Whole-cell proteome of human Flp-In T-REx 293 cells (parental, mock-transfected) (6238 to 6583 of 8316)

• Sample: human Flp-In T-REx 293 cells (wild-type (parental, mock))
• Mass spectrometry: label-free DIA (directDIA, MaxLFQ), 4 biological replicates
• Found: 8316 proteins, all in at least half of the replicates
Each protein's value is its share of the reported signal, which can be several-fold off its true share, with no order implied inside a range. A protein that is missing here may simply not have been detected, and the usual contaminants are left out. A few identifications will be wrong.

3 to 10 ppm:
symbol,accession
ABCD1,P33897
ABCD4,O14678
ACTR3B,Q9P1U1
ADCY3,O60266
ALG13,Q9NP73
ANK1,P16157
ANKS3,Q6ZW76
APBB1,O00213
ARHGEF17,Q96PE2
ARL10,Q8N8L6
ARMH3,Q5T2E6
ATP8A1,Q9Y2Q0
ATXN3,P54252
ATXN7,O15265
BACH1,O14867
BBS7,Q8IWZ6
BCAR1,P56945
BCL2L11,O43521
BCL2L2,Q92843
BEND4,Q6ZU67
BLTP3B,A0JNW5
BNIP2,Q12982
BRAF,P15056
C15orf39,Q6ZRI6
CAMKK2,Q96RR4
CAMLG,P49069
CAPN15,O75808
CCDC117,Q8IWD4
CCDC18,Q5T9S5
CCDC92,Q53HC0
CCN1,O00622
CCNE1,P24864
CCNT2,O60583
CDH4,P55283
CDK17,Q00537
CDX2,Q99626
CECR2,Q9BXF3
CEP164,Q9UPV0
CEP57,Q86XR8
CEP83,Q9Y592
CFAP410,O43822
CHIC2,Q9UKJ5
CLEC3B,P05452
CLK2,P49760
CLMN,Q96JQ2
CMTR2,Q8IYT2
COBL,O75128
COL21A1,Q96P44
CRACD,Q6ZU35
CTIF,O43310
DAB2IP,Q5VWQ8
DCUN1D4,Q92564
DDHD1,Q8NEL9
DOP1A,Q5JWR5
DPH7,Q9BTV6
DSE,Q9UL01
DTX3L,Q8TDB6
EIF2AK3,Q9NZJ5
EOLA1/EOLA2,Q8TE69
ERI3,O43414
ESCO1,Q5FWF5
EXT1,Q16394
FAN1,Q9Y2M0
FGFR2,P21802
FLAD1,Q8NFF5
FOXJ2,Q9P0K8
FRMD8,Q9BZ67
G2E3,Q7L622
GALNT12,Q8IXK2
GATD1,Q8NB37
GFOD2,Q3B7J2
GFRA1,P56159
GPAM,Q9HCL2
GRAMD1B,Q3KR37
GXYLT1,Q4G148
HABP2,Q14520
HAUS1,Q96CS2
HDAC3,O15379
HIVEP1,P15822
HOXC10,Q9NYD6
IFT140,Q96RY7
IFT172,Q9UG01
IMP3,Q9NV31
IMPACT,Q9P2X3
ITGA7,Q13683
JADE2,Q9NQC1
JAG1,P78504
KDM7A,Q6ZMT4
KICS2,Q96MD2
KLHL12,Q53G59
LAMA1,P25391
LAMA5,O15230
LGALS3,P17931
LGR4,Q9BXB1
LIAS,O43766
LRIF1,Q5T3J3
LRIG2,O94898
LRP1,Q07954
LRSAM1,Q6UWE0
LXN,Q9BS40
LYPLA2,O95372
M6PR,P20645
MAP4K5,Q9Y4K4
MARF1,Q9Y4F3
MB21D2,Q8IYB1
MCCC1,Q96RQ3
MECR,Q9BV79
METAP1,P53582
METTL15,A6NJ78
MGAT4B,Q9UQ53
MGAT5,Q09328
MIIP,Q5JXC2
MPND,Q8N594
MSANTD4,Q8NCY6
MTMR4,Q9NYA4
MTSS2,Q765P7
N4BP1,O75113
NACC2,Q96BF6
NECAP2,Q9NVZ3
NECTIN1,Q15223
NECTIN2,Q92692
NFATC1,O95644
NID2,Q14112
NLGN1,Q8N2Q7
NQO1,P15559
NRP2,O60462
NTHL1,P78549
OSER1,Q9NX31
OSTM1,Q86WC4
PAFAH2,Q99487
PARP4,Q9UKK3
PARP9,Q8IXQ6
PGM2L1,Q6PCE3
PLAT,P00750
PLCG2,P16885
PLD1,Q13393
PLEKHH3,Q7Z736
POGLUT3,Q7Z4H8
PPP1R13B,Q96KQ4
PRKG1,Q13976
PRXL2C,Q7RTV5
PTPRU,Q92729
PWWP3A,Q2TAK8
PYCR3,Q53H96
PYROXD1,Q8WU10
RAB3IL1,Q8TBN0
RAD17,O75943
RALGPS2,Q86X27
RC3H1,Q5TC82
RFX3,P48380
RIPK1,Q13546
RLIM,Q9NVW2
RNASEL,Q05823
RNF146,Q9NTX7
RNF26,Q9BY78
RPL34,P49207
SEMA4C,Q9C0C4
SERAC1,Q96JX3
SETD5,Q9C0A6
SH3RF3,Q8TEJ3
SIPA1L1,O43166
SLC35C2,Q9NQQ7
SLC6A9,P48067
SNX29,Q8TEQ0
SOS1,Q07889
SPHK2,Q9NRA0
SRR,Q9GZT4
ST3GAL4,Q11206
ST7,Q9NRC1
STK11,Q15831
SYK,P43405
TADA2A,O75478
TASP1,Q9H6P5
TATDN2,Q93075
TBC1D22A,Q8WUA7
TEAD1,P28347
TGFBRAP1,Q8WUH2
THTPA,Q9BU02
TMED8,Q6PL24
TMEM102,Q8N9M5
TMEM94,Q12767
TRAM1,Q15629
TRIM2,Q9C040
TRIM38,O00635
TSPYL4,Q9UJ04
UBASH3B,Q8TF42
UBL5,Q9BZL1
UNC119,Q13432
USP30,Q70CQ3
USP34,Q70CQ2
UVSSA,Q2YD98
VAC14,Q08AM6
VPS13B,Q7Z7G8
WDR19,Q8NEZ3
WNK3,Q9BYP7
ZBTB41,Q5SVQ8
ZC3H12A,Q5D1E8
ZER1,Q7Z7L7
ZFP1,Q6P2D0
ZFTA,C9JLR9
ZFYVE26,Q68DK2
ZNF337,Q9Y3M9
ZNF445,P59923
ZNF446,Q9NWS9
ZNF521,Q96K83
ZNF544,Q6NX49
ZNF581,Q9P0T4
ZNF691,Q5VV52
ZNF696,Q9H7X3
ZSCAN30,Q86W11

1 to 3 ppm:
gene name,protein id
ADGRG6,Q86SQ4
ADGRV1,Q8WXG9
AK6,Q9Y3D8
ALS2,Q96Q42
AMMECR1L,Q6DCA0
AP5M1,Q9H0R1
ARHGEF6,Q15052
ARMCX2,Q7L311
ASIC1,P78348
ATXN7L2,Q5T6C5
B4GALNT3,Q6L9W6
BTBD9,Q96Q07
C11orf68,Q9H3H3
CADPS2,Q86UW7
CCNG1,P51959
CEP63,Q96MT8
CIR1,Q86X95
CLK1,P49759
COL6A2,P12110
COLGALT2,Q8IYK4
CPEB3,Q8NE35
CYTH3,O43739
DCAF10,Q5QP82
DCPS,Q96C86
DCUN1D3,Q8IWE4
DEF8,Q6ZN54
DENND2C,Q68D51
DHRS13,Q6UX07
DNAH1,Q9P2D7
DNAJB5,O75953
DNAJC25,Q9H1X3
ELAPOR2,A8MWY0
EPG5,Q9HCE0
ETAA1,Q9NY74
F8A1,P23610
FAAP24,Q9BTP7
FANCE,Q9HB96
FBH1,Q8NFZ0
FBXO46,Q6PJ61
GALC,P54803
GNPTG,Q9UJJ9
GPRC5B,Q9NZH0
GZF1,Q9H116
HABP4,Q5JVS0
JAG2,Q9Y219
KBTBD8,Q8NFY9
KIF13A,Q9H1H9
KLHL14,Q9P2G3
LIAT1,Q6ZQX7
LONRF3,Q496Y0
LRP4,O75096
MAGEF1,Q9HAY2
MAML1,Q92585
MAPKAP1,Q9BPZ7
MARCHF6,O60337
MAST2,Q6P0Q8
METTL2A,Q96IZ6
MFGE8,Q08431
MFSD14B,Q5SR56
MICU3,Q86XE3
MITD1,Q8WV92
MMAA,Q8IVH4
MON1B,Q7L1V2
MTM1,Q13496
MYO10,Q9HD67
NAB2,Q15742
NBPF10,Q6P3W6
NDST2,P52849
NEK2,P51955
NFE2L1,Q14494
NKIRAS2,Q9NYR9
NOL4,O94818
OAS3,Q9Y6K5
ODC1,P11926
PAX6,P26367
PAXX,Q9BUH6
PDCD7,Q8N8D1
PEX26,Q7Z412
PIGH,Q14442
PLXNA3,P51805
POLQ,O75417
POMT1,Q9Y6A1
POMT2,Q9UKY4
PPP1R18,Q6NYC8
PPP1R3D,O95685
PRKCE,Q02156
PRKCI,P41743
PUS3,Q9BZE2
RASA2,Q15283
RBCK1,Q9BYM8
RIC1,Q4ADV7
RPGR,Q92834
RPL19,P84098
RPP25,Q9BUL9
RPUSD3,Q6P087
RWDD3,Q9Y3V2
SAP30,O75446
SCARA3,Q6AZY7
SDCCAG8,Q86SQ7
SENP7,Q9BQF6
SESN3,P58005
SKIL,P12757
SLC25A20,O43772
SLC26A6,Q9BXS9
SMPD2,O60906
SMYD4,Q8IYR2
SPA17,Q15506
SPON1,Q9HCB6
SPRYD3,Q8NCJ5
SRSF2,Q01130
STIL,Q15468
STK16,O75716
TAS2R40,P59535
TCTN2,Q96GX1
TLCD1,Q96CP7
TMEM132E,Q6IEE7
TMEM183A,Q8IXX5
TRIM5,Q9C035
TRMT2B,Q96GJ1
TUBB3,Q13509
UQCC6,Q69YU5
USP25,Q9UHP3
USP37,Q86T82
WDR87,Q6ZQQ6
ZBED5,Q49AG3
ZBTB14,O43829
ZBTB18,Q99592
ZFAND1,Q8TCF1
ZFAND6,Q6FIF0
ZNF107,Q9UII5
ZNF219,Q9P2Y4
ZNF226,Q9NYT6
ZNF420,Q8TAQ5
ZNF567,Q8N184
ZNF775,Q96BV0
ZNF800,Q2TB10